**mlaF – Intermembrane phospholipid transport system ATP-binding protein MlaF in Pseudomonas putida [Q88P94]**

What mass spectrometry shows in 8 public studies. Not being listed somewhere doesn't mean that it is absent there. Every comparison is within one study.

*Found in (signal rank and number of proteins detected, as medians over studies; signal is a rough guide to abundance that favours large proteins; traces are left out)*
- cultured cells | no. 990 of 2100 (8 studies, middle half 910 to 1100)

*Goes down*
- CRISPRi PP_0368+PP_0528+PP_0812 vs control strain, in Pseudomonas putida KT2440 CRISPRi strains engineered for isoprenol production: 1.7-fold (n=3)
- CRISPRi PP_0812+PP_0813 vs control strain, in Pseudomonas putida KT2440 CRISPRi strains engineered for isoprenol production: 1.9-fold (n=3)